== Vitis vinifera 6-phosphogluconate dehydrogenase, decarboxylating (VIT_02s0025g00900) [F6HUQ8] ==

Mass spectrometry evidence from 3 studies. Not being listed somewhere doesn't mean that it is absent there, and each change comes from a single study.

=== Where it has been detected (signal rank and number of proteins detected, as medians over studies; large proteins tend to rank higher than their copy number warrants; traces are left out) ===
* leaf (Vitis vinifera with Grapevine red blotch virus) | #390 of 3000 (1 study)
* leaf | #390 of 2900 (1 study)
* berry skin (Vitis vinifera with Vitis berlandieri with Vitis riparia) | #240 of 1000 (1 study)
* berry skin | #260 of 1000 (1 study)
* berry mesocarp | #430 of 1400 (1 study)
* young leaf | #570 of 2400 (1 study)
* young leaf (Vitis vinifera with Grapevine red blotch virus) | #580 of 2400 (1 study)
* berry skin (Vitis vinifera with Vitis labrusca) | #350 of 820 (1 study)
* leaf petiole (Vitis vinifera with Grapevine red blotch virus) | #1000 of 4000 (1 study)
* leaf petiole | #1400 of 3900 (1 study)